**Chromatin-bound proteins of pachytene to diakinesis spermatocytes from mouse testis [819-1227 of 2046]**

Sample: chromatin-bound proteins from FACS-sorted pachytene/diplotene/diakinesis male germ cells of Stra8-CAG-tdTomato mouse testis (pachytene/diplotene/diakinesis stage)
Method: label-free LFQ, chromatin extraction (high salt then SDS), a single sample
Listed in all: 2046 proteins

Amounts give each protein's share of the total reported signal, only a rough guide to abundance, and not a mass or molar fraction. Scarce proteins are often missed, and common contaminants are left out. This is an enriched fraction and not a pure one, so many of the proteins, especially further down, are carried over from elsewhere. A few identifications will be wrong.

Brd8dc: 90 ppm
Dnah8: 90 ppm
Eloc: 90 ppm
Pias2: 89 ppm
Trrap: 88 ppm
Agk: 88 ppm
Ppp2r1a: 88 ppm
Galnt3: 88 ppm
Cenpu: 88 ppm
Tcf20: 88 ppm
Nup85: 88 ppm
Nmt2: 88 ppm
Calr: 88 ppm
Prrc2c: 88 ppm
Cnot1: 87 ppm
Ubr5: 87 ppm
Cetn1: 87 ppm
Snrnp27: 87 ppm
Nup58: 87 ppm
Hmmr: 87 ppm
Dhrs4: 86 ppm
Ddx18: 86 ppm
Myh7/Myh6: 86 ppm
Txnl4a: 86 ppm
Meikin: 86 ppm
Abcf2: 85 ppm
Smarcd1: 85 ppm
Ccnh: 85 ppm
Phb1: 85 ppm
Ctr9: 85 ppm
Atp5if1: 85 ppm
Psmb4: 85 ppm
Rbmyf9/Rbmy: 85 ppm
Bcl7b: 85 ppm
Copg2: 84 ppm
Rad50: 84 ppm
Pnisr: 84 ppm
Nup107: 84 ppm
Hdgf: 84 ppm
Erlin1: 84 ppm
Herc2: 84 ppm
Vamp3/Vamp2: 84 ppm
Eif4b: 84 ppm
Tesmin: 84 ppm
Eif4a1: 84 ppm
Pes1: 83 ppm
Plk1: 83 ppm
Fkbp8: 83 ppm
Rrbp1: 83 ppm
Wdr36: 83 ppm
Decr1: 83 ppm
1700013H16Rik: 83 ppm
Meig1: 82 ppm
Fubp3: 82 ppm
Hdac2: 82 ppm
Wdr46: 82 ppm
Eif5: 82 ppm
Armc3: 82 ppm
Nop16: 82 ppm
Terf2: 81 ppm
Cfap97: 81 ppm
Ahdc1: 81 ppm
Kif20b: 81 ppm
Srp14: 81 ppm
Exd1: 81 ppm
Cand1: 81 ppm
Zmat2: 80 ppm
Phf3: 80 ppm
Prrc2a: 80 ppm
Dnajb1: 80 ppm
Ndc1: 80 ppm
Mageb4: 80 ppm
Dhrs7b: 80 ppm
Dync2li1: 80 ppm
Acad11: 80 ppm
Atr: 79 ppm
Tpgs1: 79 ppm
Tfip11: 79 ppm
Kif11: 79 ppm
Cstf2: 79 ppm
Znf318: 79 ppm
Iqcg: 78 ppm
Rnf6: 78 ppm
Septin7: 78 ppm
Nup188: 78 ppm
Dad1: 78 ppm
Myo5a: 78 ppm
Dynlrb2: 78 ppm
Alkbh5: 78 ppm
Gnai3: 77 ppm
2310022A10Rik: 77 ppm
Rfc1: 77 ppm
Srp9: 77 ppm
Pabpc6: 76 ppm
Eif2a: 76 ppm
Nup210: 76 ppm
Clp1: 76 ppm
Sun1: 76 ppm
Senp3: 76 ppm
Heatr1: 76 ppm
Rcc2: 76 ppm
Rpa1: 76 ppm
Dnttip2: 76 ppm
Virma: 76 ppm
Rbm28: 75 ppm
Luc7l: 75 ppm
Abcf1: 75 ppm
Mta2: 75 ppm
Cenpq: 75 ppm
Smg6: 75 ppm
Papolg: 75 ppm
Nup37: 75 ppm
Mogs: 75 ppm
Calm3/Calm2/Calm1/…: 75 ppm
Nup54: 75 ppm
Ppwd1: 75 ppm
Orc3: 75 ppm
Atxn2l: 74 ppm
Hacd3: 74 ppm
Tdrd3: 74 ppm
Ints7: 74 ppm
Phf1: 74 ppm
Kif27: 74 ppm
Skic8: 74 ppm
Ap1b1: 74 ppm
Srcap: 74 ppm
Ift27: 74 ppm
Rprd1b: 74 ppm
Gtf2e2: 74 ppm
Seh1l: 74 ppm
Ap1g1: 74 ppm
Mcat: 73 ppm
Acd: 73 ppm
Trip13: 73 ppm
Drg1: 73 ppm
Sec13: 73 ppm
Wdr48: 73 ppm
Dld: 73 ppm
Hspa4: 73 ppm
Skp1: 72 ppm
Atp2a2: 72 ppm
Tbl3: 72 ppm
Nhp2: 72 ppm
Phc1: 72 ppm
Capza1: 72 ppm
Metap2: 72 ppm
Ppil3: 71 ppm
Oard1: 71 ppm
Mlec: 71 ppm
Cfap119: 71 ppm
Psma6: 71 ppm
Ccdc39: 71 ppm
Kdm5b: 70 ppm
Taf2: 70 ppm
Lrif1: 70 ppm
Ap2s1: 70 ppm
Ppie: 70 ppm
Nap1l4: 69 ppm
Hmgn1: 69 ppm
Copa: 69 ppm
Naca: 69 ppm
Cenpo: 69 ppm
Scaf1: 69 ppm
Eef1d: 69 ppm
Dnajc3: 69 ppm
Ep400: 68 ppm
Tasor2: 68 ppm
Mybl1: 68 ppm
Exosc4: 68 ppm
Bag5: 68 ppm
Ap1m1: 68 ppm
Dnajc13: 68 ppm
Ftsj3: 67 ppm
Phf14: 67 ppm
Bbs7: 67 ppm
Hmgb1: 67 ppm
Hspa9: 67 ppm
Ddx27: 67 ppm
Crat: 67 ppm
Tacc3: 67 ppm
Xlr4a: 67 ppm
Kpna4: 67 ppm
Tdp1: 66 ppm
Ddx41: 66 ppm
Nvl: 66 ppm
Ints1: 66 ppm
Vps72: 65 ppm
Bud31: 65 ppm
Eed: 65 ppm
Nono: 65 ppm
Tefm: 65 ppm
Gtpbp1: 65 ppm
Rbbp5: 65 ppm
Dhx58: 64 ppm
Bbs9: 64 ppm
Cep43: 64 ppm
Ppan: 64 ppm
Q922M7 – Ashwin: 64 ppm
Znf385a: 64 ppm
Mki67: 64 ppm
Upf3a: 64 ppm
Ccdc124: 64 ppm
Ppil4: 64 ppm
Psmd2: 64 ppm
Rfc5: 63 ppm
Dync2i2: 63 ppm
Spcs3: 63 ppm
Lbr: 63 ppm
Psma8/Psma7: 63 ppm
Nop2: 63 ppm
Cdk11b: 63 ppm
Brdt: 63 ppm
Fam98c: 62 ppm
Psmb1: 62 ppm
Eef2: 62 ppm
Lsm12: 62 ppm
Stom: 62 ppm
Ift172: 62 ppm
Saxo4: 62 ppm
Q9D9C7 – Uncharacterized protein C3orf62 homolog: 62 ppm
Sox30: 62 ppm
Ddx50: 62 ppm
Aptx: 62 ppm
RTRAF: 62 ppm
Cenpp: 62 ppm
Nsmce3: 62 ppm
Glt8d1: 62 ppm
Dnajb11: 62 ppm
Nup88: 62 ppm
Dnajc2: 62 ppm
Kntc1: 62 ppm
Ccna1: 62 ppm
Rrp1b: 61 ppm
Sec11a: 61 ppm
Rab11a/Rab11b: 61 ppm
Ahctf1: 61 ppm
Pik3c2a: 61 ppm
Odf2: 61 ppm
Pelo: 61 ppm
Stard9: 61 ppm
Pura: 61 ppm
Pdcd11: 61 ppm
Pias4: 61 ppm
Lemd3: 61 ppm
Wdr62: 61 ppm
Mphosph10: 61 ppm
Morc2a: 61 ppm
Dync2i1: 61 ppm
Cul3: 61 ppm
Zc3h11a: 60 ppm
Smpd4: 60 ppm
Cfap70: 60 ppm
Map7: 60 ppm
Eif4g2: 60 ppm
Srpk2: 59 ppm
Orc2: 59 ppm
Nme7: 59 ppm
Rbm33: 59 ppm
Nemf: 59 ppm
Hdac6: 59 ppm
Rrp9: 59 ppm
Pnpt1: 59 ppm
Zfp646: 59 ppm
Rbm42: 59 ppm
Pdcd4: 59 ppm
Gtsf1: 59 ppm
Gemin2: 59 ppm
Hspa14: 59 ppm
Ndufs5: 58 ppm
Nop9: 58 ppm
Nrf1: 58 ppm
Tmem209: 58 ppm
Haus4: 58 ppm
Meaf6: 58 ppm
Rcl1: 58 ppm
Tcam1: 58 ppm
Upf2: 58 ppm
Igf2bp1: 57 ppm
Ndufv1: 57 ppm
Exosc3: 57 ppm
Gnl3: 57 ppm
Orc5: 57 ppm
Flywch1: 57 ppm
Snd1: 57 ppm
Exosc6: 57 ppm
Exosc2: 57 ppm
Bud13: 57 ppm
Taf4: 57 ppm
Bptf: 56 ppm
Lancl1: 56 ppm
Lpcat3: 56 ppm
Cep170: 56 ppm
Top3b: 56 ppm
Zc3h15: 56 ppm
Brd2: 56 ppm
Dhx38: 56 ppm
Cmas: 56 ppm
Rnf2: 56 ppm
Nfatc2ip: 56 ppm
Phrf1: 56 ppm
Etf1: 56 ppm
Trim24: 56 ppm
Actr6: 56 ppm
Dpf2: 55 ppm
Psma4: 55 ppm
Gsk3a: 55 ppm
Lztfl1: 55 ppm
Ntpcr: 55 ppm
Gtse1: 55 ppm
Usp42: 55 ppm
Efhc1: 55 ppm
Exosc7: 55 ppm
Lcorl: 55 ppm
Nat10: 55 ppm
Acadvl: 55 ppm
Eif3m: 54 ppm
Fmr1: 54 ppm
Sfswap: 54 ppm
Drap1: 54 ppm
Wtap: 54 ppm
Angel2: 54 ppm
Rbm6: 54 ppm
Ddx20: 54 ppm
Anln: 54 ppm
Fnbp4: 54 ppm
Traf3ip1: 53 ppm
Ciz1: 53 ppm
Mpc2: 53 ppm
Xlr5c: 53 ppm
Fen1: 53 ppm
Hcfc1: 53 ppm
Nup210l: 53 ppm
Cbr4: 53 ppm
Knl1: 53 ppm
Gm21992: 53 ppm
Ttll5: 52 ppm
Kiaa2013: 52 ppm
Zw10: 52 ppm
Entpd6: 52 ppm
Gk2: 52 ppm
Cwf19l2: 52 ppm
Acsl3: 52 ppm
Mmtag2: 52 ppm
Nop14: 52 ppm
Zc3h13: 51 ppm
Pibf1: 51 ppm
Pphln1: 51 ppm
Spen: 51 ppm
Pbp2: 51 ppm
Topaz1: 51 ppm
Csnk1d: 50 ppm
Dot1l: 50 ppm
Aaas: 50 ppm
Art3: 50 ppm
Nbn: 50 ppm
Gm773: 50 ppm
Nrde2: 50 ppm
Arid1a: 50 ppm
Sec22b: 50 ppm
Mroh8: 50 ppm
Gnao1: 50 ppm
Exosc8: 49 ppm
Rab2a/Rab2b: 49 ppm
Cox6c: 49 ppm
Atp5mf: 49 ppm
Preb: 49 ppm
Lgals8: 49 ppm
Smc4: 49 ppm
Srbd1: 49 ppm
Nfyc: 49 ppm
Atp5f1c: 49 ppm
Kdm1a: 49 ppm
Kifc5b: 49 ppm
Rpa2: 49 ppm
Ccdc9: 48 ppm
Arcn1: 48 ppm
Ift56: 48 ppm
Arhgap19: 48 ppm
Smn1: 48 ppm
Cycs: 48 ppm
Chchd3: 48 ppm
Rrp15: 48 ppm
Snx27: 48 ppm
Ints6: 47 ppm
Iqcb1: 47 ppm
Rab11fip2: 47 ppm
Syce1: 47 ppm
Imp4: 47 ppm
Fn1: 47 ppm
Pqbp1: 47 ppm
Copb2: 47 ppm
Utp18: 47 ppm
Cfap300: 47 ppm
Bbs5: 47 ppm
Rfx2: 47 ppm
Cep350: 47 ppm
Mtx1: 47 ppm
Shprh: 47 ppm
Ift70a1: 46 ppm
Ago2: 46 ppm
Gcn1: 46 ppm
Psma3: 46 ppm
Tmem33: 46 ppm
Ralgapb: 46 ppm
Cwc27: 46 ppm
Gtf3c3: 46 ppm
Polr1b: 46 ppm
Mbd1: 46 ppm
Prdm2: 46 ppm